Title: Rattus norvegicus Apeh – Acylamino-acid-releasing enzyme

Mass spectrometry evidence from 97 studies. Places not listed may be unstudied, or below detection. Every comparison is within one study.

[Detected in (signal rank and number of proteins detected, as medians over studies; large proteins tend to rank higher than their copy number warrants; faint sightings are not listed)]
intestinal fluid; #65 of 480 (1 study)
blood; #180 of 1400 (1 study)
Sertoli cells; #440 of 4400 (1 study)
spermatocytes; #560 of 4300 (1 study)
spermatids; #560 of 4200 (1 study)
cerebrospinal fluid; #300 of 990 (1 study)
trigeminal ganglion; #700 of 4800 (1 study)
heart primordium; #890 of 7200 (1 study)
primitive heart tube; #920 of 7100 (1 study)
NR8383 cells; #680 of 3700 (2 studies, 480 to 880)
right atrium; #860 of 5700 (1 study)
cultured neuronal cells; #910 of 6300 (1 study)
left atrium; #910 of 5600 (1 study)
medial prefrontal cortex; #830 of 4500 (1 study)
neurointermediate lobe of pituitary; #1100 of 7400 (2 studies, 880 to 1300)
lateral septum; #790 of 3800 (1 study)
PC12 cells; #790 of 3600 (3 studies, 410 to 1000)
right ventricle; #970 of 5300 (1 study)
NR8383 macrophages; #500 of 1300 (1 study)
left ventricle; #1000 of 5400 (1 study)
ependymal cells; #500 of 1100 (1 study)
thymus; #930 of 3800 (1 study)
prostate; #970 of 3900 (1 study)
liver; #870 of 3000 (14 studies, middle half 750 to 960)
lung; #1100 of 5100 (3 studies, 1000 to 1500)
astrocytes; #970 of 3700 (1 study)
cardiac fibroblasts; #840 of 2800 (1 study)
cochlea; #730 of 2000 (1 study)
kidney; #1000 of 4000 (6 studies, 600 to 1700)
cardiomyocytes; #970 of 3500 (4 studies, 440 to 2000)
INS-1E cells; #1700 of 10000 (1 study)
frontal cortex; #1300 of 5800 (2 studies, 1000 to 1600)
spleen; #910 of 2600 (1 study)
heart; #1100 of 4000 (11 studies, middle half 1000 to 1200)
spinal cord; #1400 of 5500 (4 studies, 580 to 3300)
heart left ventricle; #1100 of 3300 (4 studies, 790 to 1600)
hippocampus; #1300 of 4600 (8 studies, middle half 1100 to 1600)
muscle; #770 of 1400 (1 study)
skeletal muscle; #1000 of 2600 (2 studies, 980 to 1100)
visual cortex; #900 of 1900 (1 study)
medial amygdala; #1500 of 4500 (1 study)
submandibular gland; #1600 of 4700 (1 study)
brain; #1300 of 3200 (7 studies, 1100 to 1800)
spinal dorsal horn; #940 of 1700 (1 study)
colon; #1000 of 1800 (1 study)
bone marrow mesenchymal stromal cells; #2200 of 7300 (1 study)
oligodendrocyte precursor cells; #1500 of 3400 (1 study)
ovary; #1300 of 2400 (1 study)
nucleus accumbens; #2000 of 5900 (2 studies, 1100 to 2900)
RCS cells; #1500 of 3400 (1 study)
testis; #1500 of 3000 (4 studies, 1200 to 1700)
INS-1 832/13 cells; #1600 of 3200 (1 study)
primary hepatocytes; #1300 of 2200 (1 study)
atrial cardiomyocytes; #1900 of 4400 (1 study)
kidney tubules; #2200 of 5900 (1 study)
INS-1 cells; #2100 of 5000 (1 study)
neocortex; #1700 of 3300 (1 study)
cerebellum molecular layer; #2200 of 5100 (1 study)
cerebral cortex; #2100 of 3900 (1 study)
glomerulus; #2700 of 6200 (1 study)
cortical neurons; #2400 of 4700 (1 study)
R28 cells; #2400 of 4200 (1 study)
cerebellar white matter; #2600 of 4900 (1 study)

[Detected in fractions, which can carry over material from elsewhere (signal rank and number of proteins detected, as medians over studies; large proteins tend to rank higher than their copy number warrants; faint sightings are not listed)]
cultured neuronal cells, culture medium; #350 of 2900 (1 study)
PC12 cells, culture medium; #340 of 1900 (1 study)
juxtamedullary renal cortex, depleted of abundant proteins; #410 of 1500 (1 study)
outer renal cortex, depleted of abundant proteins; #420 of 1500 (1 study)
INS-1E cells, cytoplasm; #1500 of 6800 (1 study)
liver, microsomes; #1500 of 5400 (1 study)
frontal cortex, synaptosomes; #1900 of 6700 (1 study)

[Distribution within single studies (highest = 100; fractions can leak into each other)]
fractions of INS-1E cells: cytoplasm 100, whole 75, membranes 6, nucleus 5

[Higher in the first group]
membrane-enriched fraction of rat L6 myoblast cell line differentiated into myotubes | 7-day myotubes vs undifferentiated myoblasts | 1.8-fold (n=3)

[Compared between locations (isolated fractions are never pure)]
femoral bone tissue of rats | defect callus with scaffold vs contralateral bone, diabetic rats, 21 days | 1.6-fold lower (n=4)
Rattus norvegicus INS-1E cells | membrane fraction vs total lysate | 15-fold lower (n=3)
Rattus norvegicus INS-1E cells | nucleus vs total lysate | 15-fold lower (n=3)
Rattus norvegicus | testis vs liver, both fresh frozen | 1.9-fold lower (n=4)
Rattus norvegicus | testis vs kidney | 1.9-fold lower (n=4)